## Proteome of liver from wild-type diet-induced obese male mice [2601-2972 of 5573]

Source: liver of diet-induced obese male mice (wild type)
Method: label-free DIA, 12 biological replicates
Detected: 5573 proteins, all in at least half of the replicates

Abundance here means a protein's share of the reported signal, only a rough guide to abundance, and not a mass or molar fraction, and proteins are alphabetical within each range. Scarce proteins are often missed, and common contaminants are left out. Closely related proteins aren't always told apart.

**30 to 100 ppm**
Atp6v1f
Atp6v1g1
C8a
Capg
Cast
Cd2ap
Cstf2
Cyp2j6
Epm2aip1
Gng12
Gopc
Gtf2i
Hebp1
Kif13b
Lin7c
Mrpl3
Mrpl33
Mthfs
Nagpa
Npepps
Nup62
Orm1
Rars2
Rhob
Rnf114
Scamp3
Sfxn5
Snrnp200
Srrt
Tinagl1
Trappc4
Trip4
Vps51
Yme1l1

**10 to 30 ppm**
Abcc3
Abhd16a
Acot11
Acsl4
Actr10
Afdn
Ago1
Agrn
Ahctf1
Ahnak2
Akap10
Akr1b1
Akt1s1
Akt2
Ank2
Ankrd28
Ap3b2
Ap3m1
Ap3s1
Arap1
Arhgap1
Arhgap17
Arhgef12
Arhgef7
Arih1
Arl3
Arl8b
Art4
Atxn2
Babam2
Bag6
Baiap2
Baiap2l1
Bckdk
Birc6
Bles03
Bnip3
Bnip3l
Brap
Brcc3
Bysl
Bzw1
C1s1
C2cd2l
C9
Ca14
Cab39l
Capza1
Cars2
Casp8
Cavin1
Cbx1
Cdo1
Cep170b
Cers2
Cfh
Chac2
Chchd5
Chmp2a
Chmp4b
Chmp7
Cnp
Coa7
Cog7
Col14a1
Commd9
Cops4
Coq10a
Coro1a
Coro7
Cpn1
Cpsf6
Creld2
Cryl1
Cryzl1
Cryzl2
Ctcf
Cul5
Cwf19l1
Cygb
Cyp4f13
Cyp7b1
Dcaf11
Dcaf8
Dcun1d4
Ddhd2
Ddrgk1
Ddx46
Dennd4c
Dennd5b
Dgat2
Dido1
Dnajc13
Dsp
Dym
Dync1li1
Ears2
Eftud2
Eif2b2
Eif2b5
Eif4a3
Eif4e3
Eipr1
Emc3
Emilin1
Ensa
Erbin
Erlin2
Esyt2
Exoc1
Extl2
Fcho2
Fdx2
Fhod1
Fkbpl
Foxk1
Fscn1
Fuom
Gapvd1
Gar1
Gatad2a
Gatd1
Ghitm
Gigyf1
Glrx
Gramd2b
Grb14
Gtf2e2
Gys1
Hbb-y
Hcfc1
Helz2
Hnf4a
Hnrnpul1
Hras
Htra2
Htt
Ighv1-31
Ilf3
Inf2
Inhca
Ipo4
Iqsec1
Irgm2
Iscu
Itga5
Itm2b
Itpr1
Jup
Klc4
Lcat
Lgals3
Lgals8
Lims1
Lims2
Lmf2
Lpin1
Lrba
Lrpap1
Lrrfip2
Lsm4
Lyrm4
Lyve1
Maip1
Man2b2
Map1s
Map2k3
Mapda
Mapre3
Mat2b
Mblac2
Mcts1
Mcu
Mgam
Micos13
Mob1b
Mon2
Mphosph10
Mrpl13
Mrpl39
Mrpl41
Mrpl48
Mrpl51
Mrps25
Msi2
mt-Nd2
Mtap
Mtfr1l
Mtif2
Mtus1
Mvd
Mybbp1a
Mydgf
Mylk
Naa38
Nadk
Nae1
Naglu
Nap1l4
Ndufaf3
Nkiras2
Nop10
Nop58
Nqo1
Nsun2
Nudcd2
Ogfr
Olfm1
Osbpl1a
Otud6b
Pafah1b3
Pard6b/Pard6g/Pard6a
Pcna
Pex39
Pex6
Pgam5
Phf3
Pitpnb
Plcl2
Plekha6
Pml
Polr2b
Pphln1
Ppig
Ppm1b
Ppm1g
Ppp1cc
Ppp1r12a
Ppp4r3a
Ppp6c
Ppp6r1
Prkaa2
Prkag1
Psme3
Pstpip2
Pten
Pum1
Qrich1
Qsox1
Rab3gap2
Rab5c
Ranbp10
Rasip1
Rcc2
Rdh16
Relch
Retreg2
Rhpn2
Ripk1
Rmdn2
Rnf14
Rnps1
Rpp25l
Rps6ka1
Rps6ka3
Rsl1d1
Rufy3
S100a1
Saa4
Scamp1
Sco1
Scyl2
Sdr39u1
Selenop
Serpinb9
Setd3
Sf3b2
Sh3bgrl
Sh3bgrl3
Shoc2
Slc29a1
Slc35b1
Smpd2
Smyd5
Snap23
Snap47
Snrpa
Snta1
Sp1
Spryd7
Spta1
Srd5a1
Srprb
Srsf6
Srsf9
Ssb
Ssrp1
Stab2
Stard13
Stat6
Stim1
Stim2
Stk16
Stoml2
Stub1
Sult1c2
Tbc1d13
Tbc1d9b
Tcerg1
Tfr2
Thumpd3
Tial1
Tjp2
Tlcd1
Tnxb
Tomm34
Tor1a
Tor1aip1
Trappc8
Trip12
Trmt2a
Trmu
Txndc9
Uap1
Uap1l1
Uba2
Ube2g2
Ube2h
Upf2
Uqcc2
Usp33
Vamp8
Vps13c
Vps26b
Vps36
Wasl
Wdr82
Wnk1
Wrnip1
Xpo5
Yap1
Yars2
Ykt6
Yy1
Zc3h14
Zfand1
Znf592
Zw10